## SPBC216.03 UPF0659 protein C216.03, Schizosaccharomyces pombe [Q9Y7K0]

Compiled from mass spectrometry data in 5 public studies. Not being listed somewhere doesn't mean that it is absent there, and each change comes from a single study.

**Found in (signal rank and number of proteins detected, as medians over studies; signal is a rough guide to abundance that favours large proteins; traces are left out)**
  cultured cells | no. 1000 of 2400 (3 studies, 790 to 1500)

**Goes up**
  phosphate-free medium for 4 h vs before starvation, in Schizosaccharomyces pombe whole-cell lysates: 1.9×
  phosphate-free medium for 8 h vs before starvation, in Schizosaccharomyces pombe whole-cell lysates: 3.3×
  phosphate-free medium for 12 h vs before starvation, in Schizosaccharomyces pombe whole-cell lysates: 4×
  phosphate-free medium for 24 h vs before starvation, in Schizosaccharomyces pombe whole-cell lysates: 5×
  phosphate starvation for 12 h vs phosphate-replete medium, in culture medium of Schizosaccharomyces pombe cells grown in defined synthetic medium for 12 h: 10× (n=3)